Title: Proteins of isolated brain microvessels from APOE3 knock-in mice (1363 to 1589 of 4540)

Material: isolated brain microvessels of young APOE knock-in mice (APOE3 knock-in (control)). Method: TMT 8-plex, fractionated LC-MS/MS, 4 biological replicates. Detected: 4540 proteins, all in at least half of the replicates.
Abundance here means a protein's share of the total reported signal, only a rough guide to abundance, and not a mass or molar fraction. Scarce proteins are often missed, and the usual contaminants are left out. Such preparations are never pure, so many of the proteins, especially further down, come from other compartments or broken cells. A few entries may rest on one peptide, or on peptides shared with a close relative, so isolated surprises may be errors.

Rank,Symbol,Description,Share (ppm),Annotated in
1363,BC031181,UPF0729 protein C18orf32 homolog,190,endoplasmic reticulum and lipid droplet
1364,Ndufb3,NADH dehydrogenase [ubiquinone] 1 beta subcomplex subunit 3,190,mitochondrion
1365,Tfip11,Tuftelin-interacting protein 11,190,cytoplasm and nucleus
1366,Specc1,Cytospin-B,190,nucleus and membrane
1367,Gatd3,"Glutamine amidotransferase-like class 1 domain-containing protein 3, mitochondrial",190,mitochondrion
1368,Afap1l1,Actin filament-associated protein 1-like 1,190,cytoplasm and cell projection
1369,Ppp2r2a,Serine/threonine-protein phosphatase 2A 55 kDa regulatory subunit B alpha isoform,190,
1370,Smarca2,SWI/SNF-related matrix-associated actin-dependent regulator of chromatin subfamily A member 2,190,nucleus
1371,Srsf4,Serine/arginine-rich splicing factor 4,190,nucleus
1372,Crtac1,Cartilage acidic protein 1,190,secreted and extracellular space
1373,Exoc3,Exocyst complex component 3,190,cytoplasm and perinuclear region
1374,Sugt1,Protein SGT1 homolog,190,cytoplasm and nucleus
1375,Tmem245,Transmembrane protein 245,190,membrane
1376,Slc7a2,Cationic amino acid transporter 2,190,cell membrane
1377,Dennd3,DENN domain-containing protein 3,190,cytoplasm
1378,Psma3,Proteasome subunit alpha type-3,190,cytoplasm and nucleus
1379,Rars2,"Probable arginine--tRNA ligase, mitochondrial",190,mitochondrion
1380,Ctnnbl1,Beta-catenin-like protein 1,190,nucleus
1381,Timm50,Mitochondrial import inner membrane translocase subunit TIM50,190,mitochondrion
1382,Pip4k2c,Phosphatidylinositol 5-phosphate 4-kinase type-2 gamma,190,endoplasmic reticulum and cytoplasm
1383,Snap47,Synaptosomal-associated protein 47,190,endomembrane system and cytoplasm
1384,Exoc1,Exocyst complex component 1,190,midbody and midbody ring
1385,Ncdn,Neurochondrin,190,cytoplasm and cytosol
1386,Sae1,SUMO-activating enzyme subunit 1,190,nucleus
1387,Thsd7a,Thrombospondin type-1 domain-containing protein 7A,190,cell membrane and cell projection
1388,Atp6v1b2,"V-type proton ATPase subunit B, brain isoform",190,apical cell membrane and melanosome
1389,Ppp1cb,Serine/threonine-protein phosphatase PP1-beta catalytic subunit,190,cytoplasm and nucleus
1390,Cbr1,Carbonyl reductase [NADPH] 1,190,cytoplasm
1391,Mtx1,Metaxin-1,190,mitochondrion
1392,Dhx30,ATP-dependent RNA helicase DHX30,190,cytoplasm and mitochondrion
1393,Cstf2,Cleavage stimulation factor subunit 2,190,nucleus
1394,Atp6v1d,V-type proton ATPase subunit D,190,membrane and cytoplasmic vesicle
1395,Tfam,"Transcription factor A, mitochondrial",190,
1396,Atp6v1a,V-type proton ATPase catalytic subunit A,190,cytoplasm and cytosol
1397,Mvb12a,Multivesicular body subunit 12A,190,cytoplasm and cytoskeleton
1398,Ndufc2,NADH dehydrogenase [ubiquinone] 1 subunit C2,190,mitochondrion
1399,Pglyrp1,Peptidoglycan recognition protein 1,190,cytoplasm and secreted
1400,Hgs,Hepatocyte growth factor-regulated tyrosine kinase substrate,190,cytoplasm and early endosome membrane
1401,Mtrex,Exosome RNA helicase MTR4,190,nucleus and nucleoplasm
1402,Gsta4,Glutathione S-transferase A4,190,cytoplasm
1403,Cep250,Centrosome-associated protein CEP250,180,
1404,Snrpa1,U2 small nuclear ribonucleoprotein A',180,nucleus
1405,Dars2,"Aspartate--tRNA ligase, mitochondrial",180,mitochondrion
1406,Cnn2,Calponin-2,180,
1407,Hnrnph3,Heterogeneous nuclear ribonucleoprotein H3,180,
1408,Cggbp1,CGG triplet repeat-binding protein 1,180,nucleus
1409,Inpp4b,"Type II inositol 3,4-bisphosphate 4-phosphatase",180,
1410,Mical1,[F-actin]-monooxygenase MICAL1,180,cytoplasm and cytoskeleton
1411,Sh3glb1,Endophilin-B1,180,cytoplasm and Golgi
1412,Zzef1,Zinc finger ZZ-type and EF-hand domain-containing protein 1,180,
1413,Ufc1,Ubiquitin-fold modifier-conjugating enzyme 1,180,
1414,Dctn6,Dynactin subunit 6,180,cytoplasm and cytoskeleton
1415,Fam20b,Glycosaminoglycan xylosylkinase,180,Golgi
1416,Map4k4,Mitogen-activated protein kinase kinase kinase kinase 4,180,
1417,Rictor,Rapamycin-insensitive companion of mTOR,180,cell membrane and endoplasmic reticulum
1418,Cbx5,Chromobox protein homolog 5,180,nucleus and chromosome
1419,Atp1a3,Sodium/potassium-transporting ATPase subunit alpha-3,180,cell membrane
1420,Fkbp10,Peptidyl-prolyl cis-trans isomerase FKBP10,180,endoplasmic reticulum
1421,Dnpep,Aspartyl aminopeptidase,180,cytoplasm
1422,Banf1,Barrier-to-autointegration factor,180,nucleus and chromosome
1423,Gdi2,Rab GDP dissociation inhibitor beta,180,cytoplasm and membrane
1424,Cert1,Ceramide transfer protein,180,cytoplasm and Golgi
1425,Eps15l1,Epidermal growth factor receptor substrate 15-like 1,180,cell membrane and nucleus
1426,Rpl11,Large ribosomal subunit protein uL5,180,nucleus and nucleolus
1427,Pkn2,Serine/threonine-protein kinase N2,180,cytoplasm and nucleus
1428,Atp11c,Phospholipid-transporting ATPase,180,
1429,Phldb2,Pleckstrin homology-like domain family B member 2,180,cytoplasm and membrane
1430,Rpl30,Large ribosomal subunit protein eL30,180,cytoplasm
1431,Cdc42,Cell division control protein 42 homolog,180,cell membrane and midbody
1432,Fkbp9,Peptidyl-prolyl cis-trans isomerase FKBP9,180,endoplasmic reticulum
1433,Pofut2,GDP-fucose protein O-fucosyltransferase 2,180,endoplasmic reticulum and Golgi
1434,Ssrp1,FACT complex subunit SSRP1,180,nucleus and chromosome
1435,Tbl2,Transducin beta-like protein 2,180,
1436,Adgrl2,Adhesion G protein-coupled receptor L2,180,
1437,Parvb,Beta-parvin,180,cell junction and focal adhesion
1438,Xpc,DNA repair protein complementing XP-C cells homolog,180,nucleus and chromosome
1439,Psd3,PH and SEC7 domain-containing protein 3,180,cell membrane and cell projection
1440,Rsf1,Remodeling and spacing factor 1,180,
1441,Dtx3l,E3 ubiquitin-protein ligase DTX3L,180,cytoplasm and nucleus
1442,Nemf,Ribosome quality control complex subunit NEMF,180,cytoplasm and cytosol
1443,Plekhg3,Pleckstrin homology domain-containing family G member 3,180,cytoplasm and cytoskeleton
1444,Prkca,Protein kinase C,180,
1445,Sqor,"Sulfide:quinone oxidoreductase, mitochondrial",180,mitochondrion
1446,Csnk1a1,Casein kinase I isoform alpha,180,cytoplasm and cytoskeleton
1447,Ptpn11,Tyrosine-protein phosphatase non-receptor type 11,180,cytoplasm
1448,Sec23a,Protein transport protein Sec23A,180,cytoplasmic vesicle and copii-coated vesicle membrane
1449,Ndrg1,Protein NDRG1,180,cytoplasm and cytosol
1450,Amotl1,Angiomotin-like protein 1,180,cell junction and tight junction
1451,Slirp,"SRA stem-loop-interacting RNA-binding protein, mitochondrial",180,mitochondrion and nucleus
1452,Prpf38b,Pre-mRNA-splicing factor 38B,180,nucleus
1453,Hmgn5,High mobility group nucleosome-binding domain-containing protein 5,180,nucleus
1454,Exoc6,Exocyst complex component,180,
1455,Cisd2,CDGSH iron-sulfur domain-containing protein 2,180,endoplasmic reticulum and mitochondrion
1456,Ndufa6,NADH dehydrogenase [ubiquinone] 1 alpha subcomplex subunit 6,180,mitochondrion
1457,Cd47,Leukocyte surface antigen CD47,180,cell membrane
1458,Itgb4,Integrin beta-4,180,cell membrane and cell junction
1459,Wdfy3,WD repeat and FYVE domain-containing protein 3,180,
1460,Pdlim2,PDZ and LIM domain protein 2,180,cytoplasm and cytoskeleton
1461,Nsfl1c,NSFL1 cofactor p47,180,nucleus and Golgi
1462,Sec24b,"Sec24-related gene family, member B (S. cerevisiae)",180,
1463,Gna11,Guanine nucleotide-binding protein subunit alpha-11,170,cell membrane and cytoplasm
1464,Pdp1,"[Pyruvate dehydrogenase [acetyl-transferring]]-phosphatase 1, mitochondrial",170,
1465,Bub3,Mitotic checkpoint protein BUB3,170,
1466,Slc25a11,Mitochondrial 2-oxoglutarate/malate carrier protein,170,mitochondrion
1467,Cstf3,Cleavage stimulation factor subunit 3,170,nucleus
1468,Nup160,Nuclear pore complex protein Nup160,170,nucleus and nuclear pore complex
1469,Crnkl1,Crooked neck-like protein 1,170,nucleus
1470,Ptgis,Prostacyclin synthase,170,endoplasmic reticulum
1471,Exoc2,Exocyst complex component 2,170,midbody and midbody ring
1472,Eif3f,Eukaryotic translation initiation factor 3 subunit F,170,cytoplasm
1473,Elp1,Elongator complex protein 1,170,cytoplasm and nucleus
1474,Itm2b,Integral membrane protein 2B,170,Golgi and cell membrane
1475,Nefl,Neurofilament light polypeptide,170,cell projection and axon
1476,Pam16,Mitochondrial import inner membrane translocase subunit TIM16,170,mitochondrion
1477,Megf6,Multiple epidermal growth factor-like domains protein 6,170,secreted
1478,Prrc2a,Protein PRRC2A,170,cytoplasm and nucleus
1479,Arhgef12,Rho guanine nucleotide exchange factor 12,170,cytoplasm and membrane
1480,Psmd13,26S proteasome non-ATPase regulatory subunit 13,170,
1481,Rps25,Small ribosomal subunit protein eS25,170,cytoplasm
1482,Rfx1,MHC class II regulatory factor RFX1,170,nucleus
1483,Pcmt1,Protein-L-isoaspartate(D-aspartate) O-methyltransferase,170,cytoplasm and cytosol
1484,Ptms,Parathymosin,170,
1485,Ddrgk1,DDRGK domain-containing protein 1,170,endoplasmic reticulum
1486,Pdlim5,PDZ and LIM domain protein 5,170,postsynaptic density and presynapse
1487,Gmfb,Glia maturation factor beta,170,
1488,Jup,Junction plakoglobin,170,cell junction and adherens junction
1489,Thbd,Thrombomodulin,170,membrane
1490,Cep162,Centrosomal protein of 162 kDa,170,cytoplasm and cytoskeleton
1491,Usp14,Ubiquitin carboxyl-terminal hydrolase 14,170,cytoplasm and cell membrane
1492,Arih1,E3 ubiquitin-protein ligase ARIH1,170,cytoplasm and nucleus
1493,Psma4,Proteasome subunit alpha type-4,170,cytoplasm and nucleus
1494,Acaa1a,"3-ketoacyl-CoA thiolase A, peroxisomal",170,
1495,Ctsc,Dipeptidyl peptidase 1,170,lysosome
1496,Rpl15,Large ribosomal subunit protein eL15,170,cytoplasm
1497,Tagln2,Transgelin-2,170,
1498,Stim1,Stromal interaction molecule 1,170,cell membrane and endoplasmic reticulum
1499,Mtmr1,Phosphatidylinositol-3-phosphate phosphatase MTMR1,170,cell membrane and cytoplasm
1500,Rcc2,Protein RCC2,170,nucleus and nucleolus
1501,Enpp4,Bis(5'-adenosyl)-triphosphatase enpp4,170,cell membrane
1502,H6pd,GDH/6PGL endoplasmic bifunctional protein,170,
1503,Fkbp8,Peptidyl-prolyl cis-trans isomerase FKBP8,170,mitochondrion
1504,Psmd3,26S proteasome non-ATPase regulatory subunit 3,170,
1505,Ca14,Carbonic anhydrase 14,170,membrane
1506,Mllt3,Protein AF-9,170,nucleus and chromosome
1507,Ilvbl,2-hydroxyacyl-CoA lyase 2,170,endoplasmic reticulum
1508,Tbc1d4,TBC1 domain family member 4,170,cytoplasm
1509,Srsf5,Serine/arginine-rich splicing factor 5,170,nucleus
1510,Tmed4,Transmembrane emp24 domain-containing protein 4,170,endoplasmic reticulum
1511,Alyref,THO complex subunit 4,170,nucleus and cytoplasm
1512,Coro1a,Coronin-1A,170,cytoplasm and cytoskeleton
1513,Hsd17b11,Estradiol 17-beta-dehydrogenase 11,170,endoplasmic reticulum and lipid droplet
1514,Htra1,Serine protease HTRA1,170,cell membrane and secreted
1515,Cdc73,Parafibromin,170,nucleus
1516,Atic,Bifunctional purine biosynthesis protein ATIC,170,cytoplasm and cytosol
1517,Mov10,Putative helicase MOV-10,170,cytoplasm and p-body
1518,Ifit1,Antiviral innate immune response effector IFIT1,170,cytoplasm
1519,Wdr43,WD repeat-containing protein 43,170,nucleus and nucleolus
1520,Osmr,Oncostatin-M-specific receptor subunit beta,170,membrane
1521,Hcfc1,Host cell factor 1,170,nucleus and cytoplasm
1522,Zc3h7b,Zinc finger CCCH type-containing 7B,170,
1523,Lrrc8c,Volume-regulated anion channel subunit LRRC8C,170,cell membrane and endoplasmic reticulum
1524,Gm9493,40S ribosomal protein S7,170,
1525,Capza1,"Capping protein (Actin filament) muscle Z-line, alpha 1",170,
1526,Gbp2,Guanylate-binding protein 2,170,cytoplasmic vesicle membrane and Golgi
1527,Pgam5,"Serine/threonine-protein phosphatase PGAM5, mitochondrial",170,mitochondrion
1528,Insr,Insulin receptor,170,cell membrane and recycling endosome membrane
1529,Atp5mg,"ATP synthase F(0) complex subunit g, mitochondrial",170,mitochondrion
1530,Ctdsp1,Carboxy-terminal domain RNA polymerase II polypeptide A small phosphatase 1,170,nucleus
1531,Eml2,Echinoderm microtubule-associated protein-like 2,170,cytoplasm and cytoskeleton
1532,Gstp1,Glutathione S-transferase P 1,170,cytoplasm and mitochondrion
1533,Dnajb1,DnaJ homolog subfamily B member 1,170,cytoplasm and nucleus
1534,Rab22a,Ras-related protein Rab-22A,170,endosome membrane and cell membrane
1535,Rpl23a,Large ribosomal subunit protein uL23,170,cytoplasm and nucleus
1536,Fbn1,Fibrillin-1,170,secreted and extracellular space
1537,Zc3h4,Zinc finger CCCH domain-containing protein 4,170,chromosome
1538,Ccdc102a,Coiled-coil domain-containing protein 102A,170,
1539,Ap2a2,AP-2 complex subunit alpha-2,170,cell membrane and membrane
1540,Scp2,Sterol carrier protein 2,170,cytoplasm and peroxisome
1541,Pdcd10,Programmed cell death protein 10,170,cytoplasm and Golgi
1542,Glb1,Beta-galactosidase,170,lysosome
1543,Golga2,Golgin subfamily A member 2,170,
1544,Phf2,Lysine-specific demethylase PHF2,170,nucleus and nucleolus
1545,Rbm15,RNA-binding protein 15,170,nucleus and nucleoplasm
1546,Bag6,Large proline-rich protein BAG6,170,
1547,Gpatch8,G patch domain-containing protein 8,170,
1548,Ppig,Peptidyl-prolyl cis-trans isomerase G,170,nucleus
1549,Fam91a1,Protein FAM91A1,170,Golgi and cytoplasmic vesicle
1550,Ercc4,DNA repair endonuclease XPF,170,nucleus and chromosome
1551,Stk3,Serine/threonine-protein kinase 3,170,cytoplasm and nucleus
1552,Slc44a1,Choline transporter-like protein 1,170,cell membrane and mitochondrion
1553,Dgkd,Diacylglycerol kinase delta,160,cell membrane and membrane
1554,Cyb5r1,NADH-cytochrome b5 reductase 1,160,membrane
1555,Yes1,Tyrosine-protein kinase Yes,160,cell membrane and cytoplasm
1556,Arpp19,cAMP-regulated phosphoprotein 19,160,
1557,Wbp11,WW domain-binding protein 11,160,nucleus and cytoplasm
1558,Ass1,Argininosuccinate synthase,160,cytoplasm and cytosol
1559,Gba1,Lysosomal acid glucosylceramidase,160,lysosome
1560,Ttc7b,Tetratricopeptide repeat protein 7B,160,
1561,Prpf4,U4/U6 small nuclear ribonucleoprotein Prp4,160,nucleus
1562,Tubb2a,Tubulin beta-2A chain,160,cytoplasm and cytoskeleton
1563,Nfs1,Cysteine desulfurase,160,mitochondrion
1564,Pdk1,"[Pyruvate dehydrogenase (acetyl-transferring)] kinase isozyme 1, mitochondrial",160,mitochondrion
1565,Oplah,5-oxoprolinase,160,cytoplasm and cytosol
1566,Gar1,H/ACA ribonucleoprotein complex subunit,160,
1567,Clstn1,Calsyntenin-1,160,postsynaptic cell membrane and endoplasmic reticulum
1568,Dido1,Death-inducer obliterator 1,160,cytoplasm and nucleus
1569,Golga4,Golgin subfamily A member 4,160,cytoplasm and Golgi
1570,Bloc1s2,Biogenesis of lysosome-related organelles complex 1 subunit 2,160,cytoplasm and cytoskeleton
1571,Sec23ip,SEC23-interacting protein,160,
1572,Gap43,Neuromodulin,160,cell membrane and cell projection
1573,H2bc14,Histone H2B type 1-M,160,nucleus and chromosome
1574,Clu,Clusterin,160,secreted and nucleus
1575,Atp5me,"ATP synthase F(0) complex subunit e, mitochondrial",160,mitochondrion
1576,Tub,Tubby protein,160,cytoplasm and nucleus
1577,Msrb2,"Methionine-R-sulfoxide reductase B2, mitochondrial",160,mitochondrion
1578,Bphl,Serine hydrolase BPHL,160,mitochondrion
1579,Tbc1d9b,TBC1 domain family member 9B,160,membrane
1580,Tnpo1,Transportin-1,160,cytoplasm and nucleus
1581,Wdr11,"Bromodomain and WD repeat domain containing 2, isoform CRA_a",160,
1582,Plod1,"Procollagen-lysine,2-oxoglutarate 5-dioxygenase 1",160,rough endoplasmic reticulum membrane
1583,Hmgn3,High mobility group nucleosome-binding domain-containing protein 3,160,nucleus
1584,Ash2l,Set1/Ash2 histone methyltransferase complex subunit ASH2,160,nucleus
1585,Farsa,Phenylalanine--tRNA ligase alpha subunit,160,cytoplasm
1586,Hdgfl2,Hepatoma-derived growth factor-related protein 2,160,cytoplasm and nucleus
1587,Slc27a1,Long-chain fatty acid transport protein 1,160,cell membrane and mitochondrion
1588,Exosc7,Exosome complex exonuclease RRP42,160,nucleus and nucleolus
1589,Wdr18,WD repeat-containing protein 18,160,nucleus and nucleolus